# Heterogeneous nuclear ribonucleoprotein U (HNRNPU) in Homo sapiens (entries 1 to 290 of 1452)

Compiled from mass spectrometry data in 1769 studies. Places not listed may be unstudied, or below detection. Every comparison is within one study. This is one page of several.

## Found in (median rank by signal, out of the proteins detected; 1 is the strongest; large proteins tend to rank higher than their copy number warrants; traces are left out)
  cortical plate | no. 4 of 2600 (1 study)
  OV231 cells | no. 7 of 7200 (1 study)
  iPSC-derived neuronal cells | no. 9 of 7600 (1 study)
  PEO1 cells | no. 9 of 6300 (1 study)
  ventricular zone | no. 6 of 2600 (1 study)
  NCI-H660 cells | no. 12 of 9500 (1 study)
  293T cells (Homo sapiens with Severe acute respiratory syndrome coronavirus 2) | no. 12 of 7600 (1 study)
  VL-17A cells | no. 15 of 6100 (1 study)
  iPSC-derived neural cells | no. 18 of 8300 (1 study)
  U1 cells (Homo sapiens with Human immunodeficiency virus 1) | no. 16 of 6400 (1 study)
  CD34+ hematopoietic stem/progenitor cells | no. 18 of 7000 (1 study)
  Huh7 cells (Homo sapiens with MERS coronavirus) | no. 20 of 6900 (1 study)
  293T cells | no. 18 of 5400 (2 studies, 11 to 25)
  hESC-derived organoids | no. 22 of 7200 (1 study)
  KBM-7 cells | no. 23 of 7500 (1 study)
  peripheral blood leukemia cells | no. 20 of 5600 (3 studies, 18 to 26)
  stem cell-derived cerebral organoids | no. 20 of 5600 (1 study)
  medulloblastoma | no. 24 of 7700 (2 studies, 19 to 29)
  A673 cells | no. 22 of 5900 (2 studies, 19 to 24)
  embryoid bodies | no. 24 of 7200 (1 study)
  peripheral blood AML blasts | no. 21 of 5500 (1 study)
  diffuse intrinsic pontine glioma cells | no. 15 of 2600 (1 study)
  Huh7 cells (Homo sapiens with SARS coronavirus) | no. 24 of 6500 (1 study)
  Merkel cell carcinoma xenograft tumor (Homo sapiens with Mus musculus) | no. 31 of 11000 (1 study)
  RC-K8 cells | no. 27 of 7800 (1 study)
  NALM-6 cells | no. 28 of 8100 (1 study)
  OCI-AML5 cells | no. 24 of 5900 (1 study)
  T-REx-293 cells | no. 26 of 7100 (2 studies, 21 to 32)
  D283 Med cells | no. 31 of 9600 (1 study)
  SK-N-BE(2) cells (Homo sapiens with Human alphaherpesvirus 3) | no. 24 of 5600 (1 study)
  KG-1 cells | no. 25 of 6000 (1 study)
  CD4+CCR6+ T cells | no. 23 of 5000 (1 study)
  Huh7 cells (Homo sapiens with Severe acute respiratory syndrome coronavirus 2) | no. 25 of 5900 (2 studies, 11 to 39)
  THP-1 cells (Homo sapiens with Semliki Forest virus) | no. 23 of 4900 (1 study)
  OMM2.3 cells | no. 19 of 3300 (1 study)
  MD55A3 cells | no. 30 of 7700 (1 study)
  NT2-D1 cells | no. 24 of 4800 (1 study)
  JeKo-1 cells | no. 26 of 5500 (1 study)
  embryonic stem cells | no. 30 of 7100 (6 studies, 17 to 120)
  Flp-In 293 cells | no. 31 of 7700 (1 study)
  H9 embryonic stem cells | no. 24 of 4600 (1 study)
  JJN-3 cells | no. 33 of 8400 (1 study)
  KM12L4a cells | no. 27 of 5600 (1 study)
  T-ALL cells | no. 25 of 4800 (2 studies, 22 to 28)
  astrocytes (Homo sapiens with Human immunodeficiency virus 1 with Severe acute respiratory syndrome coronavirus 2) | no. 27 of 5600 (1 study)
  NBL-S cells | no. 23 of 3900 (1 study)
  1411H cells | no. 17 of 2100 (1 study)
  neurons | no. 29 of 5800 (1 study)
  medulloblastoma tumor | no. 35 of 8300 (1 study)
  neural stem cell spheroids | no. 20 of 2600 (1 study)
  SeAx cells | no. 23 of 3500 (1 study)
  LNCaP-abl cells | no. 17 of 1900 (1 study)
  astrocytes (Homo sapiens with Severe acute respiratory syndrome coronavirus 2) | no. 30 of 5600 (1 study)
  TIG-3 cells | no. 33 of 6700 (1 study)
  N/TERT-1 keratinocytes | no. 34 of 6900 (1 study)
  iPSC-derived cardiac cells | no. 34 of 6800 (1 study)
  NCI-H929 cells | no. 38 of 8500 (1 study)
  decidua | no. 18 of 1900 (1 study)
  SNU-C5 cells | no. 37 of 8000 (1 study)
  MM6 cells | no. 32 of 5900 (1 study)
  SH-SY5Y cells | no. 35 of 7100 (16 studies, middle half 26 to 48)
  1BR3-hTERT cells | no. 36 of 7400 (1 study)
  LM2 cells | no. 36 of 7400 (1 study)
  RS4;11 cells | no. 32 of 5800 (1 study)
  OV81.2 cells | no. 36 of 7200 (1 study)
  SNU-C5 cells (Homo sapiens with Escherichia coli) | no. 41 of 9100 (1 study)
  LS180 cells | no. 45 of 11000 (1 study)
  ML-2 cells | no. 33 of 5800 (1 study)
  WaGa cells (Homo sapiens with Merkel cell polyomavirus) | no. 28 of 4200 (1 study)
  SK-N-SH cells | no. 25 of 3300 (1 study)
  double-positive cells | no. 33 of 5800 (1 study)
  kidney organoids | no. 27 of 3800 (2 studies, 17 to 37)
  THP-1 cells | no. 29 of 4400 (20 studies, middle half 24 to 41)
  SF188 cells | no. 23 of 2800 (1 study)
  KMS-34 cells | no. 30 of 4700 (1 study)
  HEK293T cells (Homo sapiens with Severe acute respiratory syndrome coronavirus 2) | no. 32 of 5200 (1 study)
  QBI-293 cells | no. 37 of 7000 (1 study)
  SK-MEL-2 cells | no. 36 of 6600 (1 study)
  epithelial cells | no. 24 of 2900 (1 study)
  CD34+ bone marrow cells | no. 29 of 4100 (1 study)
  MCF7 and T47D cells | no. 39 of 7400 (1 study)
  EOL-1 cells | no. 35 of 5900 (1 study)
  NCI-H1568 cells | no. 39 of 7200 (1 study)
  neural progenitor cells | no. 35 of 5700 (5 studies, 5 to 210)
  IMR-32 cells | no. 26 of 3200 (1 study)
  PeTa cells | no. 28 of 3700 (1 study)
  osteosarcoma cells | no. 39 of 7100 (1 study)
  thymus | no. 26 of 3100 (1 study)
  UT-7 cells | no. 36 of 5900 (1 study)
  Ishikawa cells | no. 34 of 5400 (2 studies, 9 to 60)
  iPSC-derived cardioids | no. 32 of 4600 (1 study)
  gastric cancer cell lines | no. 41 of 7500 (1 study)
  Huh7 xenograft tumor (Homo sapiens with Mus musculus) | no. 32 of 4400 (1 study)
  HEK293 cells | no. 36 of 5500 (51 studies, middle half 24 to 48)
  H460 cells | no. 34 of 4800 (2 studies, 23 to 44)
  BE(2)-C cells | no. 36 of 5400 (2 studies, 31 to 41)
  Burkitt lymphoma tumor | no. 34 of 4900 (1 study)
  giant cell tumor of bone cells | no. 41 of 7000 (1 study)
  MOLT-4 cells | no. 36 of 5600 (2 studies, 34 to 39)
  KG-1a cells | no. 38 of 6000 (1 study)
  brainstem organoids | no. 27 of 3000 (1 study)
  THP-1 macrophages (Homo sapiens with Vaccinia virus) | no. 42 of 7200 (1 study)
  SK-N-SH cells (Homo sapiens with Japanese encephalitis virus) | no. 28 of 3200 (1 study)
  HK-2 cells (Homo sapiens with Severe acute respiratory syndrome coronavirus 2) | no. 33 of 4300 (1 study)
  chronic lymphocytic leukemia cells | no. 31 of 3800 (3 studies, 30 to 44)
  SKM-1 cells | no. 39 of 6000 (1 study)
  cultured cancer cells | no. 46 of 8300 (1 study)
  HEK293 Flp-In cells | no. 47 of 8400 (1 study)
  SW480 and SW620 cells | no. 31 of 3700 (1 study)
  GSC456 glioblastoma stem cells | no. 43 of 7000 (1 study)
  Mono-Mac-6 cells | no. 40 of 6000 (1 study)
  KARPAS-45 cells | no. 30 of 3400 (1 study)
  H1792 cells | no. 28 of 2900 (1 study)
  GP2d cells | no. 41 of 6200 (1 study)
  Ewing sarcoma xenograft tumors (Homo sapiens with Mus musculus) | no. 39 of 5600 (1 study)
  LNCaP AI cells | no. 43 of 6700 (1 study)
  SK-MEL-28 cells | no. 44 of 7000 (2 studies, 35 to 53)
  HPB-ALL cells | no. 30 of 3200 (1 study)
  LPS141 cells | no. 43 of 6600 (1 study)
  SD-1 cells | no. 40 of 5700 (1 study)
  iPSC-derived podocytes | no. 31 of 3400 (1 study)
  PLB-985 cells | no. 41 of 5900 (1 study)
  MDA-MB-435 cells | no. 24 of 2000 (1 study)
  ovarian clear cell carcinoma cells | no. 42 of 6100 (1 study)
  trophectoderm-like cells | no. 50 of 8600 (1 study)
  proximal tubular epithelial cells | no. 43 of 6400 (1 study)
  ME-1 cells | no. 41 of 5800 (1 study)
  ALL-SIL cells | no. 31 of 3300 (1 study)
  U-937 cells | no. 38 of 4900 (7 studies, 14 to 240)
  AC16 cells (Homo sapiens with Severe acute respiratory syndrome coronavirus 2) | no. 36 of 4400 (1 study)
  spleen | no. 31 of 3200 (1 study)
  induced pluripotent stem cells | no. 46 of 7000 (20 studies, middle half 29 to 55)
  HEK293T cells | no. 38 of 4700 (50 studies, middle half 24 to 59)
  1321N1 cells | no. 57 of 11000 (1 study)
  SIG-M5 cells | no. 42 of 5800 (1 study)
  low-grade serous ovarian cancer cells | no. 32 of 3400 (1 study)
  iPSC-derived astrocytes (Homo sapiens with JC polyomavirus) | no. 48 of 7600 (1 study)
  Hep3B2.1-7 cells | no. 45 of 6600 (1 study)
  SK-N-SH cells (Homo sapiens with Severe acute respiratory syndrome coronavirus 2) | no. 38 of 4600 (1 study)
  pericytes | no. 45 of 6500 (1 study)
  HSMM-C3 cells | no. 36 of 4100 (1 study)
  SK-N-SH cells (Homo sapiens with West Nile virus) | no. 32 of 3200 (1 study)
  NLF cells | no. 34 of 3600 (1 study)
  CD3+ T cells | no. 32 of 3100 (1 study)
  CuFi-5 cells | no. 35 of 3700 (1 study)
  KCNR cells | no. 54 of 8700 (1 study)
  HFFF-TERT fibroblasts (Homo sapiens with human cytomegalovirus) | no. 44 of 5800 (1 study)
  HSC-6 cells | no. 33 of 3200 (1 study)
  SK-MEL-147 cells | no. 52 of 8000 (1 study)
  naive T cells | no. 43 of 5400 (1 study)
  K562 cells | no. 45 of 5900 (24 studies, middle half 29 to 72)
  conventional CD4+ T cells | no. 32 of 3000 (1 study)
  induced neurons | no. 45 of 5900 (5 studies, 20 to 69)
  HEL cells | no. 44 of 5500 (1 study)
  MEL202 R625G-DEG cells | no. 53 of 7900 (1 study)
  vertebra bone marrow | no. 44 of 5400 (1 study)
  Mast97 cells | no. 56 of 8700 (1 study)
  MFM223 and MDA-MB-231 cells | no. 50 of 6900 (1 study)
  Expi293F cells | no. 35 of 3400 (1 study)
  bone marrow leukemic blasts | no. 28 of 2200 (1 study)
  LUHMES cells | no. 42 of 4700 (2 studies, 20 to 63)
  mesangial cells | no. 50 of 6800 (1 study)
  P12-ICHIKAWA cells | no. 35 of 3300 (1 study)
  RKO cells | no. 44 of 5200 (9 studies, middle half 40 to 59)
  Calu-3 cells | no. 52 of 7400 (2 studies, 17 to 88)
  glioblastoma stem cells | no. 33 of 2900 (2 studies, 19 to 47)
  RPMI-8226 cells | no. 43 of 4900 (3 studies, 30 to 60)
  OCI-AML3 cells | no. 44 of 5100 (2 studies, 35 to 53)
  Ewing sarcoma cells | no. 53 of 7300 (1 study)
  451Lu cells | no. 39 of 4000 (1 study)
  tumor | no. 49 of 6200 (1 study)
  MAST109 cells | no. 58 of 8700 (1 study)
  TT cells | no. 56 of 8100 (1 study)
  RD cells | no. 55 of 7700 (2 studies, 32 to 78)
  pluripotent stem cell-derived neurons | no. 40 of 4100 (1 study)
  A549 cells (Homo sapiens with Human adenovirus C serotype 5) | no. 47 of 5600 (1 study)
  fibroblasts (Homo sapiens with Human betaherpesvirus 5) | no. 52 of 6900 (1 study)
  HL-60 cells | no. 42 of 4600 (6 studies, 37 to 3100)
  CHLA-266 cells | no. 33 of 2700 (1 study)
  naive B cells | no. 36 of 3300 (2 studies, 36 to 37)
  SET-2 cells | no. 49 of 5900 (1 study)
  A549 cells (Homo sapiens with Simian adenovirus Y25 with Severe acute respiratory syndrome coronavirus 2) | no. 51 of 6400 (1 study)
  luminal progenitor cells | no. 49 of 5800 (1 study)
  HEL92.1.7 cells | no. 49 of 5800 (1 study)
  H441 cells | no. 56 of 7600 (3 studies, 34 to 100)
  bone marrow | no. 40 of 3800 (2 studies)
  MV4-11 cells | no. 52 of 6300 (6 studies, 23 to 980)
  prostate cancer cells | no. 44 of 4500 (4 studies, 34 to 71)
  metastatic pancreatic ductal adenocarcinoma tumor | no. 54 of 7000 (1 study)
  peripheral blood leukocytes | no. 42 of 4100 (1 study)
  low-grade serous ovarian carcinoma cell lines | no. 49 of 5500 (1 study)
  regulatory T cells | no. 37 of 3100 (1 study)
  A375R cells | no. 50 of 5600 (1 study)
  NB4 cells | no. 47 of 4900 (2 studies, 44 to 50)
  SW480 cells | no. 54 of 6500 (9 studies, middle half 38 to 75)
  VM-Cub-1 cells | no. 33 of 2400 (1 study)
  HSB-2 cells | no. 39 of 3300 (1 study)
  MEG-01 cells | no. 58 of 7300 (2 studies, 41 to 75)
  Huh7 cells | no. 55 of 6500 (14 studies, middle half 30 to 75)
  Flp-In T-REx 293 cells | no. 62 of 8300 (1 study)
  cerebral organoids | no. 50 of 5400 (9 studies, middle half 24 to 100)
  WM239A cells | no. 58 of 7200 (1 study)
  T2 cells | no. 47 of 4700 (1 study)
  memory T cells | no. 51 of 5500 (1 study)
  intermediate monocytes | no. 44 of 4100 (1 study)
  PEER cells | no. 40 of 3400 (1 study)
  KM12 cells | no. 51 of 5500 (2 studies, 48 to 54)
  B cells | no. 37 of 2900 (3 studies, 33 to 270)
  PSN1 cells | no. 65 of 8900 (1 study)
  RH36 cells | no. 45 of 4300 (1 study)
  HAP1 cells | no. 58 of 7000 (12 studies, middle half 34 to 81)
  HD-MB03 cells | no. 46 of 4300 (2 studies, 42 to 50)
  Hs 578T cells | no. 52 of 5600 (2 studies, 51 to 54)
  Jurkat cells | no. 50 of 5000 (20 studies, middle half 37 to 91)
  liver sinusoidal endothelial cells | no. 58 of 6800 (1 study)
  colon cancer cells | no. 55 of 6100 (1 study)
  cortical organoids | no. 49 of 4800 (5 studies, 40 to 140)
  MM.1S cells | no. 52 of 5400 (7 studies, 19 to 130)
  OCI-Ly1 cells | no. 63 of 7900 (1 study)
  LNCaP cells | no. 50 of 5000 (8 studies, middle half 39 to 69)
  neural stem cells | no. 65 of 8400 (2 studies, 63 to 67)
  OPM-2 cells | no. 64 of 8100 (1 study)
  iPSC-derived midbrain progenitor cells | no. 58 of 6700 (1 study)
  NT2 cells | no. 56 of 6100 (2 studies, 52 to 59)
  MelJuSo cells | no. 50 of 5000 (2 studies, 45 to 56)
  CCRF-CEM cells | no. 43 of 3600 (1 study)
  NCI-H23 cells | no. 53 of 5400 (2 studies)
  NB1 cells | no. 66 of 8300 (2 studies, 52 to 80)
  fibroblasts (Homo sapiens with Murine respirovirus) | no. 62 of 7300 (1 study)
  MOLT-16 cells | no. 42 of 3400 (1 study)
  WM-266-4 cells | no. 36 of 2500 (1 study)
  cancer cell lines | no. 62 of 7300 (1 study)
  A375 cells | no. 54 of 5600 (16 studies, middle half 41 to 71)
  SCC13 cells | no. 48 of 4400 (1 study)
  C-28/I2 cells | no. 45 of 3800 (1 study)
  cultured breast cell line | no. 61 of 6900 (1 study)
  Huh-7 Lunet cells | no. 38 of 2700 (1 study)
  MKL-1 cells (Homo sapiens with Merkel cell polyomavirus) | no. 46 of 3900 (1 study)
  THP-1 cells (Homo sapiens with Mycobacterium marinum) | no. 41 of 3100 (1 study)
  TEX cells | no. 61 of 6800 (1 study)
  NCI-H2030 cells | no. 56 of 5600 (2 studies, 55 to 57)
  acute myeloid leukemia cells | no. 49 of 4300 (1 study)
  CD8+ T cell clones | no. 40 of 2800 (1 study)
  PL-21 cells | no. 57 of 5700 (1 study)
  SCC-25 cells | no. 43 of 3300 (1 study)
  LS1034 cells | no. 67 of 7900 (1 study)
  A549-ACE2 cells | no. 57 of 5700 (3 studies, 51 to 160)
  LM3 cells | no. 55 of 5300 (1 study)
  HK-2 cells | no. 52 of 4600 (2 studies, 48 to 55)
  BT-474 cells | no. 58 of 5800 (4 studies, 47 to 160)
  PC-3 and PC-3M cells | no. 39 of 2600 (1 study)
  UM-UC-3 cells | no. 49 of 4100 (2 studies, 42 to 56)
  iPSC-derived astrocytes | no. 63 of 6800 (4 studies, 52 to 99)
  patient-derived glioblastoma cells | no. 49 of 4100 (1 study)
  143B cells | no. 52 of 4500 (1 study)
  2102Ep cells | no. 44 of 3200 (1 study)
  HUVEC-CS cells | no. 60 of 5900 (1 study)
  induced regulatory T cells | no. 46 of 3500 (1 study)
  A549-ACE2 cells (Homo sapiens with Severe acute respiratory syndrome coronavirus 2) | no. 59 of 5700 (3 studies, 57 to 160)
  SW620 cells | no. 56 of 5000 (6 studies, 21 to 63)
  OCI cells | no. 42 of 2900 (1 study)
  HepAD38 cells | no. 52 of 4400 (1 study)
  CD8+ CAR-T cells | no. 63 of 6400 (1 study)
  tumor pericytes | no. 59 of 5600 (1 study)
  KYSE-270 cells | no. 72 of 8300 (1 study)
  OKF6/TERT1 cells | no. 51 of 4100 (1 study)
  LOUCY cells | no. 48 of 3600 (1 study)
  HT-29 cells | no. 68 of 7100 (6 studies, 66 to 150)
  ACH-3P cells | no. 41 of 2600 (1 study)
  CD4+ T cells | no. 42 of 2700 (5 studies, 14 to 90)
  pluripotent stem cells | no. 61 of 5600 (1 study)
  SW1990 cells | no. 68 of 7000 (1 study)
  Caco-2 cells (Homo sapiens with Severe acute respiratory syndrome coronavirus 2) | no. 58 of 5100 (4 studies, 17 to 95)
  A549 cells (Homo sapiens with Influenza A virus) | no. 68 of 7100 (4 studies, 24 to 72)
  SCaBER cells | no. 60 of 5400 (1 study)
  Ramos cells | no. 55 of 4500 (5 studies, 37 to 270)
  OECM-1 cells | no. 67 of 6700 (1 study)
  LP-1 cells | no. 74 of 8100 (1 study)
  BJ-5ta cells | no. 66 of 6400 (1 study)
  COR-L24 cells | no. 76 of 8500 (1 study)
  SUM159PT cells | no. 62 of 5600 (6 studies, 54 to 180)
  Patu-T cells | no. 44 of 2800 (1 study)
  HEK293T cells (Homo sapiens with Human immunodeficiency virus 2) | no. 24 of 820 (1 study)
  MDA-MB-468 cells | no. 63 of 5600 (5 studies, 52 to 71)
  SEM cells | no. 76 of 8100 (1 study)
  imBMEP-A cells | no. 50 of 3500 (1 study)
  activated CD4+ T cells | no. 50 of 3400 (1 study)
  HCT116 cells | no. 61 of 5100 (34 studies, middle half 45 to 74)
  DAOY cells | no. 66 of 5900 (2 studies, 17 to 120)
  A1847 cells | no. 57 of 4400 (1 study)